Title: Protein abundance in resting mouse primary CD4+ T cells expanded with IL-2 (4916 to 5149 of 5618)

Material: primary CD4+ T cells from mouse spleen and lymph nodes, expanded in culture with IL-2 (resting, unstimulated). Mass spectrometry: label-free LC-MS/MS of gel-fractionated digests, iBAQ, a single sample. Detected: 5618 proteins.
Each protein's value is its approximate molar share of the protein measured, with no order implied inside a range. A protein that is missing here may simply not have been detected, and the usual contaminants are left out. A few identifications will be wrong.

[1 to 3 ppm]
2310022A10Rik (Uncharacterized protein C19orf47 homolog); Aagab (Alpha- and gamma-adaptin-binding protein p34); Abcc4 (ATP-binding cassette sub-family C member 4); Abhd12 (Lysophosphatidylserine lipase ABHD12); Abt1 (Activator of basal transcription 1); Abtb2 (Ankyrin repeat and BTB/POZ domain-containing protein 2); Acbd6 (Acyl-CoA-binding domain-containing protein 6); Acsl1 (Long-chain-fatty-acid--CoA ligase 1).
Actr8 (Actin-related protein 8); Adcy7 (Adenylate cyclase type 7); Aftph (Aftiphilin); Ahnak2; Als2cl (ALS2 C-terminal-like protein); Ambra1 (Activating molecule in BECN1-regulated autophagy protein 1); Angel2 (Protein angel homolog 2); Ankmy2 (Ankyrin repeat and MYND domain-containing protein 2).
Anxa3 (Annexin A3); Arfip2 (Arfaptin-2); Arl14ep (ARL14 effector protein); Asb3 (Ankyrin repeat and SOCS box protein 3); Atad5 (ATPase family AAA domain-containing protein 5); Atg2b (Autophagy-related protein 2 homolog B); Atn1 (Atrophin-1); Atp6v0a2 (V-type proton ATPase 116 kDa subunit a 2).
Avl9 (Late secretory pathway protein AVL9 homolog); Bcl9l (B-cell CLL/lymphoma 9-like protein); Bdp1 (Transcription factor TFIIIB component B'' homolog); Brap (BRCA1-associated protein); Brca1 (Breast cancer type 1 susceptibility protein homolog); Brd9 (Bromodomain-containing protein 9); Btd (Biotinidase); Cabin1 (Calcineurin-binding protein cabin-1).
Camkk2 (Calcium/calmodulin-dependent protein kinase kinase 2); Cbll1 (E3 ubiquitin-protein ligase Hakai); Cbx4 (E3 SUMO-protein ligase CBX4); Ccdc12 (Coiled-coil domain-containing protein 12); Ccdc71l (Coiled-coil domain containing 71 like); Ccdc88c (Protein Daple); Cdca2 (Cell division cycle-associated protein 2); Cdk5rap2 (CDK5 regulatory subunit-associated protein 2).
Cep120 (Centrosomal protein of 120 kDa); Chkb (Choline/ethanolamine kinase); Clcc1 (Chloride channel CLIC-like protein 1); Clpb (Mitochondrial disaggregase); Coq8b (Atypical kinase COQ8B, mitochondrial); Ctnna1 (Catenin alpha-1); Cyhr1 (Cysteine and histidine-rich protein 1); Ddx31 (ATP-dependent DNA helicase DDX31).
Ddx54 (ATP-dependent RNA helicase DDX54); Decr2 (Peroxisomal 2,4-dienoyl-CoA reductase [(3E)-enoyl-CoA-producing]); Dhx35 (Probable ATP-dependent RNA helicase DHX35); Diaph2 (Protein diaphanous homolog 2); Dlgap5 (Disks large-associated protein 5); Dnajc1 (DnaJ homolog subfamily C member 1); Dnttip1 (Deoxynucleotidyltransferase terminal-interacting protein 1); Dock5 (Dedicator of cytokinesis protein 5).
Dph2 (2-(3-amino-3-carboxypropyl)histidine synthase subunit 2); Dsn1 (Kinetochore-associated protein DSN1 homolog); Ecsit (Evolutionarily conserved signaling intermediate in Toll pathway, mitochondrial); Ercc2 (General transcription and DNA repair factor IIH helicase subunit XPD); Ergic3 (Endoplasmic reticulum-Golgi intermediate compartment protein 3); Ermp1 (Endoplasmic reticulum metallopeptidase 1); Eurl (Protein EURL homolog); Ezh1 (Histone-lysine N-methyltransferase EZH1).
Fads1 (Acyl-CoA (8-3)-desaturase); Fahd1 (Oxaloacetate tautomerase FAHD1, mitochondrial); Fam111a (Serine protease FAM111A); Fanca (Fanconi anemia group A protein homolog); Fbxo2 (F-box only protein 2); Fbxo22 (F-box only protein 22); Fcsk (L-fucose kinase); Foxj3 (Forkhead box protein J3).
Fra10ac1 (Protein FRA10AC1 homolog); Galnt2 (Polypeptide N-acetylgalactosaminyltransferase 2); Gcc1 (GRIP and coiled-coil domain-containing protein 1); Gga3 (ADP-ribosylation factor-binding protein GGA3); Gns (N-acetylglucosamine-6-sulfatase); Golm1 (Golgi membrane protein 1); Gpatch8 (G patch domain-containing protein 8); Gpn1 (GPN-loop GTPase 1).
Gpn2 (GPN-loop GTPase 2); Grsf1 (G-rich sequence factor 1); Gstt3 (Glutathione S-transferase theta-3); Gtf2h1 (General transcription factor IIH subunit 1); H1-0 (Histone H1.0); H2-M3 (Histocompatibility 2, M region locus 3); Hacl1 (2-hydroxyacyl-CoA lyase 1); Haus6 (HAUS augmin-like complex, subunit 6).
Hdac8 (Histone deacetylase 8); Herc2 (E3 ubiquitin-protein ligase HERC2); Higd2a (HIG1 domain family member 2A); Hip1 (Huntingtin-interacting protein 1); Hivep3 (Transcription factor HIVEP3); Hjurp (Holliday junction recognition protein); Hmg20b (SWI/SNF-related matrix-associated actin-dependent regulator of chromatin subfamily E member 1-related); Ifngr1 (Interferon gamma receptor 1).
Ikbke (Inhibitor of nuclear factor kappa-B kinase subunit epsilon); Il2rb (Interleukin-2 receptor subunit beta); Il4r (Interleukin-4 receptor subunit alpha); Irgq (Immunity-related GTPase family Q protein); Itch (E3 ubiquitin-protein ligase Itchy); Itfg1 (T-cell immunomodulatory protein); Itpk1 (Inositol-tetrakisphosphate 1-kinase); Jmjd7 (Bifunctional peptidase and (3S)-lysyl hydroxylase Jmjd7).
Kansl3 (KAT8 regulatory NSL complex subunit 3); Kat6a (Histone acetyltransferase KAT6A); Katnb1 (Katanin p80 WD40 repeat-containing subunit B1); Kdm5b (Lysine-specific demethylase 5B); Kyat1 (Kynurenine--oxoglutarate transaminase 1); Letmd1 (LETM1 domain-containing protein 1); Lgmn (Legumain); Lipt2 (Octanoyl-[acyl-carrier-protein]:protein N-octanoyltransferase LIPT2, mitochondrial).
Lpin1 (Phosphatidate phosphatase LPIN1); Lrrfip2 (Leucine-rich repeat flightless-interacting protein 2); Lsm14b (Protein LSM14 homolog B); Man1a2 (Mannosyl-oligosaccharide 1,2-alpha-mannosidase IB); Map6 (Microtubule-associated protein 6); Marf1 (Meiosis regulator and mRNA stability factor 1); Mars2 (Methionine--tRNA ligase, mitochondrial); Mast3 (Microtubule-associated serine/threonine-protein kinase 3).
Mcrs1 (Microspherule protein 1); Med13 (Mediator of RNA polymerase II transcription subunit 13); Mef2d (Myocyte-specific enhancer factor 2D); Melk (Maternal embryonic leucine zipper kinase); Micall1 (MICAL-like protein 1); Mipep (Mitochondrial intermediate peptidase); Mllt6 (Myeloid/lymphoid or mixed-lineage leukemia; translocated to, 6); Mms22l (Protein MMS22-like).
Mmut (Methylmalonyl-CoA mutase, mitochondrial); Mtmr14 (Phosphatidylinositol-3,5-bisphosphate 3-phosphatase MTMR14); Mtr (Methionine synthase); Naa35 (N-alpha-acetyltransferase 35, NatC auxiliary subunit); Nceh1 (Neutral cholesterol ester hydrolase 1); Ncf1 (Neutrophil cytosol factor 1); Ndufaf5 (Arginine-hydroxylase NDUFAF5, mitochondrial); Nedd4l (E3 ubiquitin-protein ligase NEDD4-like).
Nsmaf (Protein FAN); Nup42 (Nucleoporin NUP42); Odr4 (Protein odr-4 homolog); Opa3 (Optic atrophy 3 protein homolog); Otulinl (Inactive ubiquitin thioesterase OTULINL); Pcnx2 (Pecanex-like protein 2); Pcyox1l (Prenylcysteine oxidase 1-like); Pdcd2 (Programmed cell death protein 2).
Pdp2 ([Pyruvate dehydrogenase [acetyl-transferring]]-phosphatase 2, mitochondrial); Peak1 (Inactive tyrosine-protein kinase PEAK1); Pex1 (Peroxisomal ATPase PEX1); Pex5 (Peroxisomal targeting signal 1 receptor); Pex6 (Peroxisomal ATPase PEX6); Phactr4 (Phosphatase and actin regulator 4); Pi4kb (Phosphatidylinositol 4-kinase beta); Piezo1 (Piezo-type mechanosensitive ion channel component 1).
Pik3c2a (Phosphatidylinositol 4-phosphate 3-kinase C2 domain-containing subunit alpha); Pip4p2 (Type 2 phosphatidylinositol 4,5-bisphosphate 4-phosphatase); Pip5k1a (Phosphatidylinositol 4-phosphate 5-kinase type-1 alpha); Pkn2 (Serine/threonine-protein kinase N2); Pla2g15 (Lysosomal phospholipase A and acyltransferase); Plcg2 (1-phosphatidylinositol 4,5-bisphosphate phosphodiesterase gamma-2); Pms2 (Mismatch repair endonuclease PMS2); Polr3c (DNA-directed RNA polymerase III subunit RPC3).
Polr3e (DNA-directed RNA polymerase III subunit RPC5); Ppan (Suppressor of SWI4 1 homolog); Psmc3ip (Homologous-pairing protein 2 homolog); Pter (N-acetyltaurine hydrolase); Pygl (Glycogen phosphorylase, liver form); Q80X32 (UPF0461 protein C5orf24 homolog); R3hcc1l (Coiled-coil domain-containing protein R3HCC1L); Rab23 (Ras-related protein Rab-23).
Rabep1 (Rab GTPase-binding effector protein 1); Retreg2 (Reticulophagy regulator 2); Rfx7 (DNA-binding protein RFX7); Rnf115 (E3 ubiquitin-protein ligase RNF115); Rnf220 (E3 ubiquitin-protein ligase Rnf220); Rrp15 (RRP15-like protein); Rusf1 (RUS family member 1); Sap30l (Histone deacetylase complex subunit SAP30L).
Scaper (S phase cyclin A-associated protein in the ER); Sdad1 (Protein SDA1 homolog); Secisbp2l (Selenocysteine insertion sequence-binding protein 2-like); Sharpin (Sharpin); Sin3b (Paired amphipathic helix protein Sin3b); Sipa1l1 (Signal-induced proliferation-associated 1-like protein 1); Slc12a7 (Solute carrier family 12 member 7); Slc25a51 (Mitochondrial nicotinamide adenine dinucleotide transporter SLC25A51).
Slc43a3 (Equilibrative nucleobase transporter 1); Slfn9 (Schlafen family member 9); Smg7 (Nonsense-mediated mRNA decay factor SMG7); Snapc4 (snRNA-activating protein complex subunit 4); Sntb2 (Beta-2-syntrophin); Sos1 (Son of sevenless homolog 1); Spg11 (Spatacsin); Stim2 (Stromal interaction molecule 2).
Taf2 (Transcription initiation factor TFIID subunit 2); Taf3 (Transcription initiation factor TFIID subunit 3); Tagap (T-cell activation Rho GTPase-activating protein); Tango6 (Transport and Golgi organization protein 6 homolog); Tbc1d22a (TBC1 domain family member 22A); Tbck (TBC domain-containing protein kinase-like protein); Ticrr (Treslin); Tinf2 (TERF1-interacting nuclear factor 2).
Tjp2 (Tight junction protein 2); Tma16 (Translation machinery-associated protein 16); Tmco6 (Transmembrane and coiled-coil domain-containing protein 6); Tmem131 (Transmembrane protein 131); Tmem259 (Membralin); Tnks1bp1 (182 kDa tankyrase-1-binding protein); Trappc10 (Trafficking protein particle complex subunit 10); Trim26 (Tripartite motif-containing protein 26).
Ttf1 (Transcription termination factor 1); Tube1 (Tubulin epsilon chain); Tubgcp6 (Gamma-tubulin complex component 6); Txlng (Gamma-taxilin); Ubr3 (E3 ubiquitin-protein ligase UBR3); Unc119 (Protein unc-119 homolog A); Ung (Uracil-DNA glycosylase); Vps11 (Vacuolar protein sorting-associated protein 11 homolog).
Wdfy1 (WD repeat and FYVE domain-containing protein 1); Wdr7 (WD repeat-containing protein 7); Wdr90 (WD repeat-containing protein 90); Wee1 (Wee1-like protein kinase); Xxylt1 (Xyloside xylosyltransferase 1); Yif1a (Protein YIF1A); Zc3h7a (Zinc finger CCCH type containing 7 A); Zcchc17 (Zinc finger CCHC domain-containing protein 17).
Zeb1 (Zinc finger E-box-binding homeobox 1); Zfp280b (Zinc finger protein 280B); Zfp362 (Zinc finger protein 362); Zfp407 (Zinc finger protein 407); Zfyve26 (Zinc finger FYVE domain-containing protein 26); Zmym4 (Zinc finger MYM-type protein 4); Znf280c (Zinc finger protein 280C); Znf346 (Zinc finger protein 346).
Znf800 (Zinc finger protein 800); Znhit6 (Box C/D snoRNA protein 1).